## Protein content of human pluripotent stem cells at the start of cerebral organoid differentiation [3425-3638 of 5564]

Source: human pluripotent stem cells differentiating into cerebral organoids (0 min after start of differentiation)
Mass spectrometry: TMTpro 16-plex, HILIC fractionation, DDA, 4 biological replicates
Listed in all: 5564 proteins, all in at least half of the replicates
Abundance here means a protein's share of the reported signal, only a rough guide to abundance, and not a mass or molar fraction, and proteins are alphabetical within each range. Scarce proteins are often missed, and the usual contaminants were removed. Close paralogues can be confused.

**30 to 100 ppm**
AAK1 (AP2-associated protein kinase 1) [Q2M2I8]
AGTPBP1 (Cytosolic carboxypeptidase 1) [Q9UPW5]
AK6 (Adenylate kinase isoenzyme 6) [Q9Y3D8]
AKAP17A (A-kinase anchor protein 17A) [Q02040]
ALG1 (Chitobiosyldiphosphodolichol beta-mannosyltransferase) [Q9BT22]
APLP2 (Amyloid beta precursor like protein 2) [Q06481]
ARFGAP3 (ADP-ribosylation factor GTPase-activating protein 3) [Q9NP61]
ARHGAP39 (Rho GTPase-activating protein 39) [Q9C0H5]
ARHGEF10 (Rho guanine nucleotide exchange factor 10) [O15013]
ARID4B (AT-rich interactive domain-containing protein 4B) [Q4LE39]
ARL6IP4 (ADP-ribosylation factor-like protein 6-interacting protein 4) [Q66PJ3]
ARMC8 (Armadillo repeat-containing protein 8) [Q8IUR7]
ASL (Argininosuccinate lyase) [P04424]
ATF2 (Cyclic AMP-dependent transcription factor ATF-2) [P15336]
ATP2C1 (Calcium-transporting ATPase type 2C member 1) [P98194]
BAG3 (BAG family molecular chaperone regulator 3) [O95817]
BUB1 (Mitotic checkpoint serine/threonine-protein kinase BUB1) [O43683]
C1D (Nuclear nucleic acid-binding protein C1D) [Q13901]
C2CD5 (C2 domain-containing protein 5) [Q86YS7]
C3orf38 (Uncharacterized protein C3orf38) [Q5JPI3]
CAP2 (Adenylyl cyclase-associated protein 2) [P40123]
CD9 (CD9 antigen) [P21926]
CDKAL1 (Threonylcarbamoyladenosine tRNA methylthiotransferase) [Q5VV42]
CERS5 (Ceramide synthase 5) [Q8N5B7]
CHAF1A (Chromatin assembly factor 1 subunit A) [Q13111]
CLPTM1 (Putative lipid scramblase CLPTM1) [O96005]
CLSTN1 (Calsyntenin-1) [O94985]
CNPY3 (Protein canopy homolog 3) [Q9BT09]
COG3 (Conserved oligomeric Golgi complex subunit 3) [Q96JB2]
COPS7A (COP9 signalosome complex subunit 7a) [Q9UBW8]
CPS1 (Carbamoyl-phosphate synthase [ammonia], mitochondrial) [P31327]
CRYBG3 (Very large A-kinase anchor protein) [Q68DQ2]
CRYM (Ketimine reductase mu-crystallin) [Q14894]
CTH (Cystathionine gamma-lyase) [P32929]
CYB5B (Cytochrome b5 type B) [O43169]
DCK (Deoxycytidine kinase) [P27707]
DDX49 (Probable ATP-dependent RNA helicase DDX49) [Q9Y6V7]
DGUOK (Deoxyguanosine kinase, mitochondrial) [Q16854]
DIP2B (Disco-interacting protein 2 homolog B) [Q9P265]
DMAP1 (DNA methyltransferase 1-associated protein 1) [Q9NPF5]
DNAJC17 (DnaJ homolog subfamily C member 17) [Q9NVM6]
ECE1 (Endothelin-converting enzyme 1) [P42892]
EIF2B5 (Translation initiation factor eIF2B subunit epsilon) [Q13144]
EPS15 (Epidermal growth factor receptor substrate 15) [P42566]
ERMP1 (Endoplasmic reticulum metallopeptidase 1) [Q7Z2K6]
EXOSC9 (Exosome complex component RRP45) [Q06265]
FMNL2 (Formin-like protein 2) [Q96PY5]
FMR1 (Fragile X messenger ribonucleoprotein 1) [Q06787]
FN3KRP (Ketosamine-3-kinase) [Q9HA64]
FYTTD1 (UAP56-interacting factor) [Q96QD9]
GBE1 (1,4-alpha-glucan-branching enzyme) [Q04446]
GCSH (Glycine cleavage system H protein, mitochondrial) [P23434]
GGPS1 (Geranylgeranyl pyrophosphate synthase) [O95749]
GHITM (Growth hormone-inducible transmembrane protein) [Q9H3K2]
GID8 (Glucose-induced degradation protein 8 homolog) [Q9NWU2]
GOSR2 (Golgi SNAP receptor complex member 2) [O14653]
GPATCH2 (G patch domain-containing protein 2) [Q9NW75]
GPT2 (Alanine aminotransferase 2) [Q8TD30]
GRK2 (Beta-adrenergic receptor kinase 1) [P25098]
GYG2 (Glycogenin-2) [O15488]
H2AX (Histone H2AX) [P16104]
HS1BP3 (HCLS1-binding protein 3) [Q53T59]
HSD17B7 (3-keto-steroid reductase/17-beta-hydroxysteroid dehydrogenase 7) [P56937]
HSP90AA4P (Putative heat shock protein HSP 90-alpha A4) [Q58FG1]
HYPK (Huntingtin-interacting protein K) [Q9NX55]
IMPA2 (Inositol monophosphatase 2) [O14732]
IMPACT (Protein IMPACT) [Q9P2X3]
IMPDH1 (Inosine-5'-monophosphate dehydrogenase 1) [P20839]
JPT1 (Jupiter microtubule associated homolog 1) [Q9UK76]
KDSR (3-ketodihydrosphingosine reductase) [Q06136]
KEAP1 (Kelch-like ECH-associated protein 1) [Q14145]
KHDRBS3 (KH domain-containing, RNA-binding, signal transduction-associated protein 3) [O75525]
KIF20B (Kinesin-like protein KIF20B) [Q96Q89]
KIF3A (Kinesin-like protein KIF3A) [Q9Y496]
KLHL7 (Kelch-like protein 7) [Q8IXQ5]
LARP4B (La-related protein 4B) [Q92615]
LDAH (Lipid droplet-associated hydrolase) [Q9H6V9]
LIMD2 (LIM domain-containing protein 2) [Q9BT23]
LLPH (Protein LLP homolog) [Q9BRT6]
LMF2 (Lipase maturation factor 2) [Q9BU23]
LRP2 (Low-density lipoprotein receptor-related protein 2) [P98164]
LTN1 (E3 ubiquitin-protein ligase listerin) [O94822]
LYN (Tyrosine-protein kinase Lyn) [P07948]
M6PR (Cation-dependent mannose-6-phosphate receptor) [P20645]
MAP2K7 (Dual specificity mitogen-activated protein kinase kinase 7) [O14733]
MAPK7 (Mitogen-activated protein kinase 7) [Q13164]
MAPKAPK3 (MAP kinase-activated protein kinase 3) [Q16644]
MAPT (Microtubule-associated protein tau) [P10636]
MARK3 (MAP/microtubule affinity-regulating kinase 3) [P27448]
MB21D2 (Nucleotidyltransferase MB21D2) [Q8IYB1]
MFF (Mitochondrial fission factor) [Q9GZY8]
MID1IP1 (Mid1-interacting protein 1) [Q9NPA3]
MON2 (Protein MON2 homolog) [Q7Z3U7]
MORF4L2 (Mortality factor 4-like protein 2) [Q15014]
MPHOSPH8 (M-phase phosphoprotein 8) [Q99549]
MRPL14 (Large ribosomal subunit protein uL14m) [Q6P1L8]
MRPL18 (Large ribosomal subunit protein uL18m) [Q9H0U6]
MRPL40 (Large ribosomal subunit protein mL40) [Q9NQ50]
MRPS18B (Small ribosomal subunit protein mS40) [Q9Y676]
MRTFB (Myocardin-related transcription factor B) [Q9ULH7]
MTX1 (Metaxin-1) [Q13505]
MYO1D (Unconventional myosin-Id) [O94832]
NBAS (NBAS subunit of NRZ tethering complex) [A2RRP1]
NDUFB9 (NADH dehydrogenase [ubiquinone] 1 beta subcomplex subunit 9) [Q9Y6M9]
NDUFV3 (NADH dehydrogenase [ubiquinone] flavoprotein 3, mitochondrial) [P56181]
NEB (Nebulin) [P20929]
NECTIN1 (Nectin-1) [Q15223]
NEDD1 (Protein NEDD1) [Q8NHV4]
NEMP1 (Nuclear envelope integral membrane protein 1) [O14524]
NEO1 (Neogenin) [Q92859]
NOA1 (Nitric oxide-associated protein 1) [Q8NC60]
NOPCHAP1 (NOP protein chaperone 1) [Q8N5I9]
NPEPL1 (Probable aminopeptidase NPEPL1) [Q8NDH3]
NSMCE1 (Non-structural maintenance of chromosomes element 1 homolog) [Q8WV22]
NUDT4 (Diphosphoinositol polyphosphate phosphohydrolase 2) [Q9NZJ9]
NUP43 (Nucleoporin Nup43) [Q8NFH3]
OCLN (Occludin) [Q16625]
OLFML3 (Olfactomedin-like protein 3) [Q9NRN5]
P3H4 (Endoplasmic reticulum protein SC65) [Q92791]
PARG (Poly(ADP-ribose) glycohydrolase) [Q86W56]
PATZ1 (POZ-, AT hook-, and zinc finger-containing protein 1) [Q9HBE1]
PBK (Lymphokine-activated killer T-cell-originated protein kinase) [Q96KB5]
PDK1 ([Pyruvate dehydrogenase (acetyl-transferring)] kinase isozyme 1, mitochondrial) [Q15118]
PEAK1 (Inactive tyrosine-protein kinase PEAK1) [Q9H792]
PEX1 (Peroxisomal ATPase PEX1) [O43933]
PHLDB1 (Pleckstrin homology-like domain family B member 1) [Q86UU1]
PI4KA (Phosphatidylinositol 4-kinase alpha) [P42356]
PISD (Phosphatidylserine decarboxylase proenzyme, mitochondrial) [Q9UG56]
PLCH1 (1-phosphatidylinositol 4,5-bisphosphate phosphodiesterase eta-1) [Q4KWH8]
PNISR (Arginine/serine-rich protein PNISR) [Q8TF01]
POLR1B (DNA-directed RNA polymerase I subunit RPA2) [Q9H9Y6]
POLRMT (DNA-directed RNA polymerase, mitochondrial) [O00411]
POP7 (Ribonuclease P protein subunit p20) [O75817]
PPP1R1B (Protein phosphatase 1 regulatory subunit 1B) [Q9UD71]
PPP1R2/PPP1R2B (Protein phosphatase inhibitor 2) [P41236]
PPP2R5A (Serine/threonine-protein phosphatase 2A 56 kDa regulatory subunit alpha isoform) [Q15172]
PPP4R3B (Serine/threonine-protein phosphatase 4 regulatory subunit 3B) [Q5MIZ7]
PRKAR2B (cAMP-dependent protein kinase type II-beta regulatory subunit) [P31323]
PTBP3 (Polypyrimidine tract-binding protein 3) [O95758]
PTMS (Parathymosin) [P20962]
PURA (Transcriptional activator protein Pur-alpha) [Q00577]
RAB21 (Ras-related protein Rab-21) [Q9UL25]
RAB5IF (GEL complex subunit OPTI) [Q9BUV8]
RABAC1 (Prenylated Rab acceptor protein 1) [Q9UI14]
RABGGTB (Geranylgeranyl transferase type-2 subunit beta) [P53611]
RALGAPA1 (Ral GTPase-activating protein subunit alpha-1) [Q6GYQ0]
RBIS (Ribosomal biogenesis factor) [Q8N0T1]
RBMS1 (RNA-binding motif, single-stranded-interacting protein 1) [P29558]
RFT1 (Man(5)GlcNAc(2)-PP-dolichol translocation protein RFT1) [Q96AA3]
RHOG (Rho-related GTP-binding protein RhoG) [P84095]
RHPN2/RHPN2P1 (Rhophilin-2) [Q8IUC4]
RINT1 (RAD50-interacting protein 1) [Q6NUQ1]
RIOX1 (Ribosomal oxygenase 1) [Q9H6W3]
RMDN3 (Regulator of microtubule dynamics protein 3) [Q96TC7]
RMND1 (Required for meiotic nuclear division protein 1 homolog) [Q9NWS8]
RNF181 (E3 ubiquitin-protein ligase RNF181) [Q9P0P0]
RPF1 (Ribosome production factor 1) [Q9H9Y2]
RPLP1 (Large ribosomal subunit protein P1) [P05386]
RPRD2 (Regulation of nuclear pre-mRNA domain-containing protein 2) [Q5VT52]
RPS19BP1 (Active regulator of SIRT1) [Q86WX3]
RPUSD2 (Pseudouridylate synthase RPUSD2) [Q8IZ73]
RRP7A (Ribosomal RNA-processing protein 7 homolog A) [Q9Y3A4]
S100A11 (Protein S100-A11) [P31949]
SAP130 (Histone deacetylase complex subunit SAP130) [Q9H0E3]
SCAMP1 (Secretory carrier-associated membrane protein 1) [O15126]
SELENOF (Selenoprotein F) [O60613]
SELENON (Selenoprotein N) [Q9NZV5]
SEMA6A (Semaphorin-6A) [Q9H2E6]
SEPTIN6 (Septin-6) [Q14141]
SH3GLB2 (Endophilin-B2) [Q9NR46]
SHISA2 (Protein shisa-2 homolog) [Q6UWI4]
SLC38A1 (Sodium-coupled neutral amino acid symporter 1) [Q9H2H9]
SLC39A14 (Metal cation symporter ZIP14) [Q15043]
SNF8 (Vacuolar-sorting protein SNF8) [Q96H20]
SPINDOC (Spindlin interactor and repressor of chromatin-binding protein) [Q9BUA3]
SSU72 (RNA polymerase II subunit A C-terminal domain phosphatase SSU72) [Q9NP77]
STK38L (Serine/threonine-protein kinase 38-like) [Q9Y2H1]
STRN3 (Striatin-3) [Q13033]
STX3 (Syntaxin-3) [Q13277]
SUPT4H1 (Transcription elongation factor SPT4) [P63272]
SYT7 (Synaptotagmin-7) [O43581]
TAP2/ABCB10 (Antigen peptide transporter 2) [Q03519]
TBP/TBPL2 (TATA-box-binding protein) [P20226]
TCAF1 (TRPM8 channel-associated factor 1) [Q9Y4C2]
TET1 (Methylcytosine dioxygenase TET1) [Q8NFU7]
TIMM13 (Mitochondrial import inner membrane translocase subunit Tim13) [Q9Y5L4]
TIMM23 (Mitochondrial import inner membrane translocase subunit Tim23) [O14925]
TLK1 (Serine/threonine-protein kinase tousled-like 1) [Q9UKI8]
TMED5 (Transmembrane emp24 domain-containing protein 5) [Q9Y3A6]
TMEFF1 (Tomoregulin-1) [Q8IYR6]
TMEM165 (Putative divalent cation/proton antiporter TMEM165) [Q9HC07]
TMEM209 (Transmembrane protein 209) [Q96SK2]
TONSL (Tonsoku-like protein) [Q96HA7]
TPPP (Tubulin polymerization-promoting protein) [O94811]
TPRG1L (Tumor protein p63-regulated gene 1-like protein) [Q5T0D9]
TRIP6 (Thyroid receptor-interacting protein 6) [Q15654]
TRMT5 (tRNA (guanine(37)-N(1))-methyltransferase) [Q32P41]
TTYH3 (Protein tweety homolog 3) [Q9C0H2]
TUSC3 (Dolichyl-diphosphooligosaccharide--protein glycosyltransferase subunit TUSC3) [Q13454]
TUT4 (Terminal uridylyltransferase 4) [Q5TAX3]
UACA (Uveal autoantigen with coiled-coil domains and ankyrin repeats) [Q9BZF9]
UBE2S (Ubiquitin-conjugating enzyme E2 S) [Q16763]
UBL5 (Ubiquitin-like protein 5) [Q9BZL1]
USP19 (Ubiquitin carboxyl-terminal hydrolase 19) [O94966]
VAMP8 (Vesicle-associated membrane protein 8) [Q9BV40]
VIL1 (Villin-1) [B4DV78]
VPS11 (Vacuolar protein sorting-associated protein 11 homolog) [Q9H270]
VPS18 (Vacuolar protein sorting-associated protein 18 homolog) [Q9P253]
VPS45 (Vacuolar protein sorting-associated protein 45) [Q9NRW7]
VWA8 (von Willebrand factor A domain-containing protein 8) [A3KMH1]
WDR4 (tRNA (guanine-N(7)-)-methyltransferase non-catalytic subunit WDR4) [P57081]
WNT8B (Protein Wnt-8b) [Q93098]
ZNF655 (Zinc finger protein 655) [Q8N720]
ZNG1B/ZNG1C/ZNG1E (Zinc-regulated GTPase metalloprotein activator 1B) [Q8IUF1]